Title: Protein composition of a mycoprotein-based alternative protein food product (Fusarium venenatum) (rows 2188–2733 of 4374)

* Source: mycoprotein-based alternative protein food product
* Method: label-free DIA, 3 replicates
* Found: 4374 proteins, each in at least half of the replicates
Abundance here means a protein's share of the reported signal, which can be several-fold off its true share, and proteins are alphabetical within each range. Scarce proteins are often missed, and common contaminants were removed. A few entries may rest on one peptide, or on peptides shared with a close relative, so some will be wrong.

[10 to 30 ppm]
Id	Description
A0A257EJS5	Ribonuclease VapC
A0A2L2SMW0	Sidoreflexin
A0A2L2SMX8	Actin-related protein 8
A0A2L2SN66	CAP-Gly domain-containing protein
A0A2L2SNC8	Uncharacterized protein
A0A2L2SND8	SNF5-domain-containing protein
A0A2L2SNJ4	Splicing factor 3B subunit 1 domain-containing protein
A0A2L2SNM1	UPF0136 domain protein
A0A2L2SNM6	WW domain-containing protein
A0A2L2SNN4	histidine kinase
A0A2L2SNV3	Oxidoreductase
A0A2L2SNY3	VPS9 domain-containing protein
A0A2L2SP05	Elongator complex protein 2
A0A2L2SP26	rRNA-processing protein
A0A2L2SP64	Coenzyme Q-binding protein COQ10 START domain-containing protein
A0A2L2SPL4	1-acyl-sn-glycerol-3-phosphate acyltransferase
A0A2L2SPL5	WSC domain-containing protein
A0A2L2SPX3	Signal peptidase subunit 3
A0A2L2SPY5	NmrA-like domain-containing protein
A0A2L2SPZ1	Pre-mRNA-splicing ATP-dependent RNA helicase PRP28
A0A2L2SQ22	Outer kinetochore protein ASK1
A0A2L2SQ37	Uncharacterized protein
A0A2L2SQ47	Protein kinase domain-containing protein
A0A2L2SQA1	tRNA wybutosine-synthesizing protein 4
A0A2L2SQC4	COMPASS complex subunit Sdc1
A0A2L2SQD5	Small-subunit processome Utp12 domain-containing protein
A0A2L2SQE3	F-box domain-containing protein
A0A2L2SQF4	Lon protease homolog 2, peroxisomal
A0A2L2SQG0	C2H2-type domain-containing protein
A0A2L2SQH6	Pyroglutamyl peptidase type I
A0A2L2SQH8	GST C-terminal domain-containing protein
A0A2L2SQJ7	Protein kinase domain-containing protein
A0A2L2SQK7	RNA polymerase III RPC4
A0A2L2SQL1	Fe2OG dioxygenase domain-containing protein
A0A2L2SQM9	Extracellular serine-rich protein
A0A2L2SQN2	Nucleolar protein 9
A0A2L2SQW5	Uncharacterized protein
A0A2L2SQX0	Peptide-methionine (R)-S-oxide reductase
A0A2L2SR05	Elongation of fatty acids protein
A0A2L2SR15	Ubiquitin-like modifier HUB1
A0A2L2SR65	CENP-V/GFA domain-containing protein
A0A2L2SR73	Alpha-actinin-like protein 1
A0A2L2SR85	GCV_T domain-containing protein
A0A2L2SR91	Adenylate kinase isoenzyme 6 homolog
A0A2L2SR97	Fumarylacetoacetase-like C-terminal domain-containing protein
A0A2L2SRH8	Serine/threonine-protein phosphatase 2A activator
A0A2L2SS14	Trichothecene 3-O-acetyltransferase
A0A2L2SSA0	Nuclear control of ATPase protein 2
A0A2L2SSE2	J domain-containing protein
A0A2L2SSJ8	NADH:flavin oxidoreductase/NADH oxidase N-terminal domain-containing protein
A0A2L2SSQ6	DNA-directed RNA polymerase subunit
A0A2L2SSV5	Pterin-binding domain-containing protein
A0A2L2SSX9	DNA-directed RNA polymerase III subunit Rpc5
A0A2L2ST48	Dolichyl-diphosphooligosaccharide--protein glycosyltransferase subunit 2
A0A2L2ST58	Mediator complex subunit 22
A0A2L2ST62	Mfs maltose permease
A0A2L2ST70	Cobalamin-independent methionine synthase MetE C-terminal/archaeal domain-containing protein
A0A2L2ST74	Cytochrome b5 heme-binding domain-containing protein
A0A2L2STE7	Thioredoxin domain-containing protein
A0A2L2STF2	Vacuolar protein-sorting-associated protein 25
A0A2L2STH8	NUC153 domain-containing protein
A0A2L2STR7	Mediator of RNA polymerase II transcription subunit 31
A0A2L2STT2	DH domain-containing protein
A0A2L2STY8	Protein kinase domain-containing protein
A0A2L2SU44	Vacuolar protein 8
A0A2L2SU90	Adenosylmethionine--8-amino-7-oxononanoate transaminase
A0A2L2SU92	Calponin-homology (CH) domain-containing protein
A0A2L2SUD5	RNA helicase
A0A2L2SUL9	CTLH domain-containing protein
A0A2L2SUM5	Mitochondrial thiamine pyrophosphate carrier 1
A0A2L2SUN2	t-SNARE coiled-coil homology domain-containing protein
A0A2L2SUP0	Imidazoleglycerol-phosphate dehydratase
A0A2L2SUU0	KR domain-containing protein
A0A2L2SV94	NADH dehydrogenase [ubiquinone] 1 beta subcomplex subunit 2
A0A2L2SVM3	DUF8035 domain-containing protein
A0A2L2SW74	Gelsolin-like domain-containing protein
A0A2L2SW80	UDP-glucose:glycoprotein glucosyltransferase
A0A2L2SW99	Aldehyde dehydrogenase domain-containing protein
A0A2L2SWD8	Pro-apoptotic serine protease NMA111
A0A2L2SWG7	Methyltransferase domain-containing protein
A0A2L2SWI0	Protein kinase domain-containing protein
A0A2L2SWJ4	BZIP domain-containing protein
A0A2L2SWK7	AP complex subunit beta
A0A2L2SWQ2	Cell wall protein PhiA
A0A2L2SWU1	Isopenicillin N synthase-like Fe(2+) 2OG dioxygenase domain-containing protein
A0A2L2SWW7	SURF1-like protein
A0A2L2SX18	Methyltransf_11 domain-containing protein
A0A2L2SXB7	Uncharacterized protein
A0A2L2SXK7	Alcohol acetyltransferase
A0A2L2SXK9	Thioredoxin domain-containing protein
A0A2L2SXQ6	Deacetylase sirtuin-type domain-containing protein
A0A2L2SXY4	Aldehyde dehydrogenase domain-containing protein
A0A2L2SY03	Glutamine-serine rich protein MS8
A0A2L2SY99	TATA box binding protein associated factor (TAF) histone-like fold domain-containing protein
A0A2L2SYD8	CID domain-containing protein
A0A2L2SZM6	Spliceosomal protein DIB1
A0A2L2SZP4	PPM-type phosphatase domain-containing protein
A0A2L2SZQ5	Alkaline foam protein B
A0A2L2SZV2	Uncharacterized protein
A0A2L2SZY6	Glucose-methanol-choline oxidoreductase N-terminal domain-containing protein
A0A2L2T010	GH16 domain-containing protein
A0A2L2T013	Brix domain-containing protein
A0A2L2T050	Telomeric single stranded DNA binding POT1/Cdc13 domain-containing protein
A0A2L2T060	Zn(2)-C6 fungal-type domain-containing protein
A0A2L2T085	Uncharacterized protein
A0A2L2T094	WD_REPEATS_REGION domain-containing protein
A0A2L2T0B3	Uncharacterized protein
A0A2L2T0B9	Nucleolar complex protein 2
A0A2L2T0G3	RRM domain-containing protein
A0A2L2T0G5	CREG-like beta-barrel domain-containing protein
A0A2L2T0L5	serine--tRNA ligase
A0A2L2T0Q3	Mid2 domain-containing protein
A0A2L2T0Q7	asparaginase
A0A2L2T0R2	acylphosphatase
A0A2L2T0S4	Chromo domain-containing protein
A0A2L2T0U0	DUF4045 domain-containing protein
A0A2L2T0U4	Uncharacterized protein
A0A2L2T0W3	Erythromycin esterase
A0A2L2T0W4	ADP-ribosylation factor 6
A0A2L2T102	DUF1748-domain-containing protein
A0A2L2T122	UBX domain-containing protein
A0A2L2T164	TATA-binding protein-associated factor mot1
A0A2L2T183	2-(3-amino-3-carboxypropyl)histidine synthase subunit 1
A0A2L2T198	Uncharacterized protein
A0A2L2T1C0	Helicase ATP-binding domain-containing protein
A0A2L2T1D0	SAC domain-containing protein
A0A2L2T1S7	Nucleolar complex protein 14
A0A2L2T1U5	Uncharacterized protein
A0A2L2T1X7	Protein arginine methyltransferase NDUFAF7
A0A2L2T221	Peptidyl-prolyl cis-trans isomerase
A0A2L2T231	Serine aminopeptidase S33 domain-containing protein
A0A2L2T245	Uncharacterized protein
A0A2L2T276	leucine--tRNA ligase
A0A2L2T278	Uncharacterized protein
A0A2L2T2B1	Benzodiazapine receptor
A0A2L2T2B5	Nudix hydrolase domain-containing protein
A0A2L2T2G3	DUF2235 domain-containing protein
A0A2L2T2H5	Histone acetyltransferase type B catalytic subunit
A0A2L2T2U5	DUF3602 domain-containing protein
A0A2L2T2V2	Protein transport protein YOS1
A0A2L2T2X6	Small acidic protein
A0A2L2T302	TPR_REGION domain-containing protein
A0A2L2T323	Uncharacterized protein
A0A2L2T337	Chromatin modification-related protein
A0A2L2T349	C2H2-type domain-containing protein
A0A2L2T360	Deoxyhypusine synthase
A0A2L2T386	mRNA 3'-end-processing protein RNA14
A0A2L2T3A0	TAP-C domain-containing protein
A0A2L2T3B8	WW domain-containing protein
A0A2L2T3C9	DUF567 domain-containing protein
A0A2L2T3D5	Cyclin-dependent protein kinase regulator pho80
A0A2L2T3E4	DDB1- and CUL4-associated factor 13
A0A2L2T3F0	Mitochondrial dicarboxylate transporter
A0A2L2T3J2	Secondary alcohol dehydrogenase protein
A0A2L2T3L6	FCP1 homology domain-containing protein
A0A2L2T3N6	Rad21_Rec8_N domain-containing protein
A0A2L2T3U4	Alcohol dehydrogenase
A0A2L2T3W1	J domain-containing protein
A0A2L2T3Z7	Rab-GAP TBC domain-containing protein
A0A2L2T433	NAD-dependent epimerase/dehydratase domain-containing protein
A0A2L2T459	Peptidase M20 domain-containing protein 2
A0A2L2T4D9	Endonuclease
A0A2L2T4E0	nitric oxide dioxygenase
A0A2L2T4H1	Uncharacterized protein
A0A2L2T4H2	CDP-diacylglycerol--glycerol-3-phosphate 3-phosphatidyltransferase
A0A2L2T4I9	Long chronological lifespan protein 2
A0A2L2T4J0	Uncharacterized protein
A0A2L2T4K4	Nicotinamide N-methyltransferase
A0A2L2T4N3	Gfo/Idh/MocA-like oxidoreductase N-terminal domain-containing protein
A0A2L2T4R4	Amino-acid acetyltransferase, mitochondrial
A0A2L2T4U2	N-acetylglucosaminylphosphatidylinositol deacetylase
A0A2L2T4X4	FR47 domain-containing protein
A0A2L2T4Y6	DNA topoisomerase I
A0A2L2T507	Zinc finger double-stranded RNA binding domain-containing protein
A0A2L2T514	Transcriptional regulatory protein
A0A2L2T560	Cofilin
A0A2L2T564	Uncharacterized protein
A0A2L2T5B0	Glycosyl hydrolase family 13 catalytic domain-containing protein
A0A2L2T5C9	Uncharacterized protein
A0A2L2T5I8	DUF4110 domain-containing protein
A0A2L2T5J7	Uncharacterized protein
A0A2L2T5W4	Calcium-transporting ATPase
A0A2L2T5X5	Selenoprotein domain-containing protein
A0A2L2T651	PITH domain-containing protein
A0A2L2T654	Uncharacterized protein
A0A2L2T677	Helix-turn-helix domain-containing protein
A0A2L2T698	Peroxin 22-like protein
A0A2L2T6I1	Trafficking protein particle complex subunit 6B
A0A2L2T6K6	JAB1/MPN/MOV34 metalloenzyme domain-containing protein
A0A2L2T6X0	ApbA_C domain-containing protein
A0A2L2T727	GDP-mannose transporter
A0A2L2T744	RING-type domain-containing protein
A0A2L2T751	C2H2-type domain-containing protein
A0A2L2T7A7	Protein YAE1
A0A2L2T7B8	ANK_REP_REGION domain-containing protein
A0A2L2T7C8	Uncharacterized protein
A0A2L2T7F7	SAP domain-containing protein
A0A2L2T7H7	N2227 domain-containing protein
A0A2L2T7I7	NADH:ubiquinone oxidoreductase intermediate-associated protein 30 domain-containing protein
A0A2L2T7J9	Glycosyltransferase family 8 protein
A0A2L2T7L9	Elongator complex protein 3
A0A2L2T7M2	Uncharacterized protein
A0A2L2T7N4	G protein alpha subunit
A0A2L2T7T3	Meiotically up-regulated gene 89 protein
A0A2L2T7U1	Protein SDS23
A0A2L2T7V2	CRAL-TRIO domain-containing protein
A0A2L2T829	Tryptophan synthase beta chain-like PALP domain-containing protein
A0A2L2T848	N-acetyltransferase domain-containing protein
A0A2L2T897	Protein kinase domain-containing protein
A0A2L2T8A8	L-2,4-diaminobutyrate decarboxylase
A0A2L2T8C2	tRNA (guanine(26)-N(2))-dimethyltransferase
A0A2L2T8D8	Protein transport protein sec1
A0A2L2T8H9	Uncharacterized protein
A0A2L2T8I5	HCP-like protein
A0A2L2T8L2	2-dehydropantoate 2-reductase
A0A2L2T8M3	Mannose-1-phosphate guanylyltransferase
A0A2L2T8P3	GATA-type domain-containing protein
A0A2L2T8R2	CTLH domain-containing protein
A0A2L2T8S2	Extradiol ring-cleavage dioxygenase class III enzyme subunit B domain-containing protein
A0A2L2T8T4	Enoyl reductase (ER) domain-containing protein
A0A2L2T8T9	Chromosome transmission fidelity protein 8
A0A2L2T8W7	Uncharacterized protein
A0A2L2T914	Protein kinase domain-containing protein
A0A2L2T932	Acyl-CoA thioesterase II
A0A2L2T961	Fcf2 pre-rRNA processing C-terminal domain-containing protein
A0A2L2T992	DNA-directed RNA polymerase III subunit RPC6
A0A2L2T9D3	Methyltransferase type 11 domain-containing protein
A0A2L2T9N9	Protein mago nashi
A0A2L2TA39	GAT domain-containing protein
A0A2L2TA52	RRM domain-containing protein
A0A2L2TAA8	Carboxylic ester hydrolase
A0A2L2TAC3	PhoD-like phosphatase domain-containing protein
A0A2L2TAD0	CFEM domain-containing protein
A0A2L2TAL4	USP domain-containing protein
A0A2L2TAR4	Enoyl reductase (ER) domain-containing protein
A0A2L2TAZ1	Exportin-T
A0A2L2TAZ6	Murein transglycosylase
A0A2L2TBB8	Aminoacyl-transfer RNA synthetases class-II family profile domain-containing protein
A0A2L2TBF7	WD_REPEATS_REGION domain-containing protein
A0A2L2TBI9	Protein kinase domain-containing protein
A0A2L2TBL9	Splicing factor U2AF 23 kDa subunit
A0A2L2TBR4	TOG domain-containing protein
A0A2L2TBV0	Sas10 C-terminal domain-containing protein
A0A2L2TBW0	poly(A)-specific ribonuclease
A0A2L2TBW1	BHLH domain-containing protein
A0A2L2TBW3	TPR domain protein
A0A2L2TBX7	Protein kinase domain-containing protein
A0A2L2TC06	Protein phosphatase
A0A2L2TC15	Protein SNF7
A0A2L2TC62	Aga1 a-agglutinin anchor subunit
A0A2L2TC91	EKC/KEOPS complex subunit GON7
A0A2L2TCC0	methylmalonate-semialdehyde dehydrogenase (CoA acylating)
A0A2L2TCE9	Nucleoporin NUP82
A0A2L2TCF2	Condensin complex subunit 2
A0A2L2TCF6	54S ribosomal protein L31, mitochondrial
A0A2L2TCG4	FAD-binding FR-type domain-containing protein
A0A2L2TCI3	ABC transporter domain-containing protein
A0A2L2TCK8	Centromere protein S
A0A2L2TCP2	NmrA-like domain-containing protein
A0A2L2TCT6	Aldehyde dehydrogenase domain-containing protein
A0A2L2TCU8	Transcription initiation factor IIE subunit beta
A0A2L2TCV2	Oxidoreductase
A0A2L2TCV8	RING-type domain-containing protein
A0A2L2TCX5	LisH domain-containing protein
A0A2L2TD25	Methylcrotonoyl-CoA carboxylase subunit alpha, mitochondrial
A0A2L2TD70	Bud emergence protein 1
A0A2L2TD82	Cysteine proteinase 1, mitochondrial
A0A2L2TD88	Pre-rRNA-processing protein TSR2
A0A2L2TDD4	tRNA N(3)-methylcytidine methyltransferase
A0A2L2TDD5	Uncharacterized protein
A0A2L2TDE5	Dipeptidase
A0A2L2TDK6	WD repeat-containing protein JIP5
A0A2L2TE42	Endoplasmic reticulum oxidoreductin-1
A0A2L2TEA9	NUC153 domain-containing protein
A0A2L2TEE6	Alkaline phosphatase
A0A2L2TEF1	THIF-type NAD/FAD binding fold domain-containing protein
A0A2L2TEH5	FMN hydroxy acid dehydrogenase domain-containing protein
A0A2L2TEI8	Serine/threonine-protein phosphatase 2A 56 kDa regulatory subunit
A0A2L2TEJ3	FeS cluster biogenesis domain-containing protein
A0A2L2TEK3	Anaphase spindle elongation protein 1
A0A2L2TEM3	UspA domain-containing protein
A0A2L2TEN7	RNA polymerase II subunit B1 CTD phosphatase RPAP2 homolog
A0A2L2TEV9	tRNA (guanine-N(7)-)-methyltransferase non-catalytic subunit TRM82
A0A2L2TEX4	AAA+ ATPase domain-containing protein
A0A2L2TEX8	1,3-beta-glucan synthase
A0A2L2TF41	Pof6 interactor protein 1
A0A2L2TF53	CNH domain-containing protein
A0A2L2TF62	Oxidoreductase
A0A2L2TF63	Uncharacterized protein
A0A2L2TF84	NADP-dependent oxidoreductase domain-containing protein
A0A2L2TFA6	5-formyltetrahydrofolate cyclo-ligase
A0A2L2TFB5	tRNA ligase
A0A2L2TFB8	TIP41-like protein
A0A2L2TFE0	Mediator of RNA polymerase II transcription subunit 7
A0A2L2TFG0	Arginine N-methyltransferase 2
A0A2L2TFG7	mRNA export factor GLE1
A0A2L2TFH7	ATP-dependent RNA helicase
A0A2L2TG00	Hpc2-related domain-containing protein
A0A2L2TG72	DSBA-like thioredoxin domain-containing protein
A0A2L2TG79	DUF1014-domain-containing protein
A0A2L2TG96	5'-3' exoribonuclease
A0A2L2TGA9	U3 small nucleolar RNA-associated protein 10
A0A2L2TGB0	ATP-dependent RNA helicase
A0A2L2TGC9	Protein kinase domain-containing protein
A0A2L2TGF9	DUF676 domain-containing protein
A0A2L2TGH2	Adenosine deaminase domain-containing protein
A0A2L2TGI4	UBC core domain-containing protein
A0A2L2TGQ3	Ribosomal RNA-processing protein 7
A0A2L2TGS1	Zf-met2 domain-containing protein
A0A2L2TGS4	ABC1 atypical kinase-like domain-containing protein
A0A2L2TGW1	RNA polymerase II subunit A C-terminal domain phosphatase SSU72
A0A2L2TGX1	peptidylprolyl isomerase
A0A2L2TGX6	Ribosomal RNA-processing protein 17
A0A2L2TGY9	Enoyl-CoA hydratase
A0A2L2TH08	Trafficking protein particle complex subunit
A0A2L2TH17	HD/PDEase domain-containing protein
A0A2L2TH49	Mannan endo-1,6-alpha-mannosidase
A0A2L2TH87	Mitochondrial ATPase complex subunit ATP10
A0A2L2THI0	18S rRNA biogenesis protein RCL1
A0A2L2THP3	Helicase ATP-binding domain-containing protein
A0A2L2THP6	Hydrophobin
A0A2L2THQ4	Centromere protein X
A0A2L2THY1	NADP-dependent oxidoreductase domain-containing protein
A0A2L2THZ6	Ribosomal protein L27
A0A2L2TI05	rRNA-processing protein FYV7
A0A2L2TI26	AAA+ ATPase domain-containing protein
A0A2L2TI36	WD_REPEATS_REGION domain-containing protein
A0A2L2TI60	Gamma-glutamylcyclotransferase
A0A2L2TIH1	Cytochrome c oxidase copper chaperone
A0A2L2TII0	GYF domain-containing protein
A0A2L2TII5	J domain-containing protein
A0A2L2TIM2	Glycosyl transferase 64 domain-containing protein
A0A2L2TIP8	HIT domain-containing protein
A0A2L2TIQ4	CENP-V/GFA domain-containing protein
A0A2L2TIQ9	Bms1-type G domain-containing protein
A0A2L2TIT1	PRP3 domain-containing protein
A0A2L2TIU7	But2 domain-containing protein
A0A2L2TIW9	PH domain-containing protein
A0A2L2TIZ8	Protein SIP5
A0A2L2TJ56	Sensitive to high expression protein 9, mitochondrial
A0A2L2TJ84	Protein HRI1
A0A2L2TJA5	2-Hacid_dh_C domain-containing protein
A0A2L2TJC2	Nif-specific regulatory protein
A0A2L2TJG7	LNS2/PITP domain-containing protein
A0A2L2TJH8	ATP-dependent RNA helicase
A0A2L2TJL8	Meiotically up-regulated protein Msb1/Mug8 domain-containing protein
A0A2L2TJN3	Uncharacterized protein
A0A2L2TJN4	Carboxy-cis,cis-muconate cyclase
A0A2L2TJZ3	Squalene synthase
A0A2L2TJZ9	Pre-mRNA-processing ATP-dependent RNA helicase PRP5
A0A2L2TK34	Methyltransferase domain-containing protein
A0A2L2TK94	Transcription initiation factor IIF subunit beta
A0A2L2TKC5	Vacuolar protein sorting-associated protein 26
A0A2L2TKD2	Exoribonuclease phosphorolytic domain-containing protein
A0A2L2TKD5	CCR4-Not complex 3'-5'-exoribonuclease subunit Ccr4
A0A2L2TKE8	DUF4968 domain-containing protein
A0A2L2TKE9	Transcription factor CBF/NF-Y/archaeal histone domain-containing protein
A0A2L2TKH8	BAG domain-containing protein
A0A2L2TKK7	Suf domain-containing protein
A0A2L2TKL3	Sulfotransferase domain-containing protein
A0A2L2TKM3	Dynactin subunit 2
A0A2L2TKS1	MFS domain-containing protein
A0A2L2TL72	tRNA-splicing endonuclease subunit Sen54 N-terminal domain-containing protein
A0A2L2TL73	Sister chromatid cohesion protein DCC1
A0A2L2TL93	GTP-binding protein rhoC
A0A2L2TLD4	Mid2 domain-containing protein
A0A2L2TLE8	Xylosidase/arabinosidase
A0A2L2TLK9	Transcription initiation factor TFIID subunit 10
A0A2L2TLM1	NADH-ubiquinone oxidoreductase B15 subunit
A0A2L2TLP3	Pro-apoptotic serine protease NMA111
A0A2L2TLP5	FAD/NAD(P)-binding domain-containing protein
A0A2L2TLS8	Threonylcarbamoyl-AMP synthase
A0A2L2TLX9	LisH domain-containing protein
A0A2L2TLZ3	Cytochrome c oxidase assembly protein
A0A2L2TLZ8	Transposase Tc1-like domain-containing protein
A0A2L2TM28	GH16 domain-containing protein
A0A2L2TM30	Oxo-4-hydroxy-4-carboxy-5-ureidoimidazoline decarboxylase domain-containing protein
A0A2L2TM46	Related to transport protein USO1
A0A2L2TMB7	methionine--tRNA ligase
A0A2L2TMC1	Oligosaccharyltransferase complex subunit gamma
A0A2L2TMM3	Mitochondrial escape protein 2
A0A2L2TMN8	Serine/threonine-protein phosphatase
A0A2L2TMR7	Arrestin-like N-terminal domain-containing protein
A0A2L2TN08	PA14 domain-containing protein
A0A2L2TN20	Choriogenin Hminor
A0A2L2TN79	thymidylate synthase
A0A2L2TN80	5-oxoprolinase
A0A2L2TN93	Involucrin repeat protein
A0A2L2TNA6	PRP1 splicing factor N-terminal domain-containing protein
A0A2L2TNG9	Ribosomal protein L37
A0A2L2TNJ5	Rieske domain-containing protein
A0A2L2TNJ9	Tip elongation aberrant protein 1
A0A2L2TNK2	N-acetyltransferase domain-containing protein
A0A2L2TNL2	UPF0662 protein
A0A2L2TNL4	Srp40 C-terminal domain-containing protein
A0A2L2TNL9	AB hydrolase-1 domain-containing protein
A0A2L2TNN0	DUF8035 domain-containing protein
A0A2L2TNP8	L-serine dehydratase
A0A2L2TNR8	BAH domain-containing protein
A0A2L2TNT1	Flap endonuclease 1
A0A2L2TNT7	asparagine--tRNA ligase
A0A2L2TNV9	OPA3-like protein
A0A2L2TP02	Zn(2)-C6 fungal-type domain-containing protein
A0A2L2TP19	Pre-mRNA-splicing factor PRP46
A0A2L2TP34	Methyltransferase domain-containing protein
A0A2L2TP96	Glycosyltransferase 2-like domain-containing protein
A0A2L2TPB5	ATP-dependent RNA helicase
A0A2L2TPF7	Mitochondrial thiamine pyrophosphate carrier 1
A0A2L2TPJ8	ATP-dependent rRNA helicase RRP3
A0A2L2TPL8	Autophagy-related protein 27
A0A2L2TQ06	Thioredoxin-like_fold domain-containing protein
A0A2L2TQH1	AAA+ ATPase domain-containing protein
A0A2L2TQJ1	Uncharacterized protein
A0A2L2TQL6	Uncharacterized protein
A0A2L2TRE3	RNase_PH domain-containing protein
A0A2L2TRF8	Trafficking protein particle complex subunit 2
A0A2L2TRX9	Glucan endo-1,3-beta-glucosidase eglC
A0A2L2TRY8	DDE-1 domain-containing protein
A0A2L2TS24	Bystin-domain-containing protein
A0A2L2TS32	DNA replication licensing factor MCM2
A0A2L2TS92	Protein DOM34 homolog
A0A2L2TS96	Guanosine-diphosphatase
A0A2L2TSD6	Ribosomal protein S11
A0A2L2TSH4	Spindle assembly checkpoint component MAD1
A0A2L2TSK5	CRAL-TRIO domain-containing protein
A0A2L2TSN6	VWFA domain-containing protein
A0A2L2TSP9	rRNA adenine N(6)-methyltransferase
A0A2L2TSR2	ATP-dependent RNA helicase
A0A2L2TSR8	SH3 domain-containing protein
A0A2L2TSS5	Very-long-chain 3-oxoacyl-CoA reductase
A0A2L2TSU6	ABC transmembrane type-1 domain-containing protein
A0A2L2TSW4	AAA+ ATPase domain-containing protein
A0A2L2TSY0	Protein SSH4
A0A2L2TSZ2	Dienelactone hydrolase domain-containing protein
A0A2L2TT37	Cytochrome b5 heme-binding domain-containing protein
A0A2L2TT40	Enoyl-CoA hydratase
A0A2L2TT45	Thiol-specific monooxygenase
A0A2L2TT62	Mitochondrial mRNA-processing protein COX24 C-terminal domain-containing protein
A0A2L2TT71	Oxidoreductase
A0A2L2TTG4	Translocation protein SEC62
A0A2L2TTI7	Dynein light chain
A0A2L2TTL9	Transcription factor CBF/NF-Y/archaeal histone domain-containing protein
A0A2L2TTM1	SH3 domain-containing protein
A0A2L2TTN9	RRM domain-containing protein
A0A2L2TTQ5	LYC1 C-terminal domain-containing protein
A0A2L2TTV2	tRNA (guanine(9)-N1)-methyltransferase
A0A2L2TTV4	Mso1 N-terminal domain-containing protein
A0A2L2TTX9	Phospholipid:diacylglycerol acyltransferase
A0A2L2TTZ8	Nucleoporin NUP53
A0A2L2TU01	Pre-mRNA-splicing factor CWC2
A0A2L2TU36	RRM domain-containing protein
A0A2L2TU47	GATA-type domain-containing protein
A0A2L2TU72	ANK_REP_REGION domain-containing protein
A0A2L2TU93	Mitotic control protein dis3
A0A2L2TUB1	GH16 domain-containing protein
A0A2L2TUE9	FeS cluster biogenesis domain-containing protein
A0A2L2TUI7	BHLH domain-containing protein
A0A2L2TUJ3	Membrane insertase YidC/Oxa/ALB C-terminal domain-containing protein
A0A2L2TUL3	SnoaL-like domain-containing protein
A0A2L2TUR7	Endoplasmic reticulum-Golgi intermediate compartment protein
A0A2L2TUV4	CMP/dCMP-type deaminase domain-containing protein
A0A2L2TV33	DASH complex subunit DAD2
A0A2L2TVB3	U3 small nucleolar RNA-associated protein 11
A0A2L2TVB5	LIM zinc-binding domain-containing protein
A0A2L2TVD2	Phosphatidate cytidylyltransferase, mitochondrial
A0A2L2TVG7	Magnesium-dependent phosphatase-1
A0A2L2TVP2	Casein kinase substrate phosphoprotein PP28 domain-containing protein
A0A2L2TVP4	Nucleoporin_N domain-containing protein
A0A2L2TVQ5	Nucleoporin POM152
A0A2L2TVS9	Protein CASP
A0A2L2TVV9	Transcription initiation factor TFIID subunit 9
A0A2L2TVW9	t-SNARE coiled-coil homology domain-containing protein
A0A2L2TW23	Enhancer of mRNA-decapping protein 3
A0A2L2TW42	N-acetylglucosamine-induced protein 1
A0A2L2TW53	Uncharacterized protein
A0A2L2TW67	Chromatin-remodeling ATPase INO80
A0A2L2TWB7	Protein arginine methyltransferase NDUFAF7
A0A2L2TWB8	Uncharacterized protein
A0A2L2TWC6	MHD domain-containing protein
A0A2L2TWD8	BAR domain-containing protein
A0A2L2TWI1	Cytochrome b2, mitochondrial
A0A2L2TWI5	Ribosome biogenesis protein NSA2 homolog
A0A2L2TWK5	Uncharacterized protein
A0A2L2TWL2	SUZ domain-containing protein
A0A2L2TWS9	Mitochondral 37S ribosomal protein S27
A0A2L2TWT6	Protein MAK16
A0A2L2TWY7	Gfo/Idh/MocA-like oxidoreductase N-terminal domain-containing protein
A0A2L2TX19	Tr-type G domain-containing protein
A0A2L2TX53	SPX domain-containing protein
A0A2L2TXA4	COP9 signalosome complex subunit 5
A0A2L2TXB5	Protein transport protein Sec61 subunit beta
A0A2L2TXF7	Trafficking protein particle complex subunit BET3
A0A2L2TXJ8	Mevalonate kinase
A0A2L2TXS2	alpha-galactosidase
A0A2L2TY84	BZIP domain-containing protein
A0A2L2TYC0	mRNA stability protein
A0A2L2TYE0	Transcription factor
A0A2L2TYE7	Peptidyl-tRNA hydrolase
A0A2L2TYH0	Apple domain-containing protein
A0A2L2TYM4	Uncharacterized protein
A0A2L2TYT6	Vacuolar protein sorting-associated protein 20
A0A2L2TYZ1	Related to methyltransferase
A0A2L2TYZ8	Vacuolar protein sorting-associated protein
A0A2L2TZ65	Uncharacterized protein
A0A2L2TZS1	Uncharacterized protein
A0A2L2TZV2	DUF202 domain-containing protein
A0A2L2U069	HTH APSES-type domain-containing protein
A0A2L2U091	COP9 signalosome complex subunit 3
A0A2L2U0J8	Actin polymerization protein Bzz1
A0A2L2U0L3	MMS19 nucleotide excision repair protein
A0A2L2U0W6	Vacuolar ATPase assembly protein VMA22
A0A2L2U121	Apple domain-containing protein
A0A2L2U177	3-hydroxyisobutyrate dehydrogenase
A0A2L2U1B7	Protein transport protein sec16
A0A2L2U1J9	Mitochondrial K+-H+ exchange-related-domain-containing protein
A0A2L2U1N0	Nacht and wd40 domain protein
A0A2L2U240	ATPase synthesis protein 25
A0A2L2U243	WD_REPEATS_REGION domain-containing protein
A0A2L2U261	C3H1-type domain-containing protein
A0A2L2U2E3	Queuine tRNA-ribosyltransferase catalytic subunit 1
A0A2L2U2H0	Smr domain-containing protein
A0A2L2U2N1	S-adenosylmethionine-dependent methyltransferase-like protein
A0A2L2U2N7	RRM domain-containing protein
A0A2L2U2X2	cAMP-independent regulatory protein pac2
A0A2L2U2X5	Glutaryl-CoA dehydrogenase
A0A2L2U2Z6	Sequence orphan
A0A2L2U3E8	DM2 domain-containing protein
A0A2L2U3N7	tRNA-intron lyase
A0A2L2U3Q1	Protein LOT5
A0A2L2U3R0	Non-classical export protein 1
A0A2L2U3Y6	Pre-mRNA-processing protein 45
A0A2L2U419	N-acetyltransferase domain-containing protein
A0A2L2U429	K Homology domain-containing protein
A0A2L2U4P1	UNC-45/Cro1/She4 central domain-containing protein
A0A2L2U574	NAD-dependent epimerase/dehydratase domain-containing protein
A0A2L2U5T3	Aspartate aminotransferase
A0A833H9K5	Ribonuclease VapC
CIA1	Probable cytosolic iron-sulfur protein assembly protein 1
CLP1	mRNA cleavage and polyadenylation factor CLP1
COQ3	Ubiquinone biosynthesis O-methyltransferase, mitochondrial
MED4	Mediator of RNA polymerase II transcription subunit 4
MED8	Mediator of RNA polymerase II transcription subunit 8
NCS2	Cytoplasmic tRNA 2-thiolation protein 2
NCS6	Cytoplasmic tRNA 2-thiolation protein 1
PAC1	Nuclear distribution protein PAC1
TRM8	tRNA (guanine-N(7)-)-methyltransferase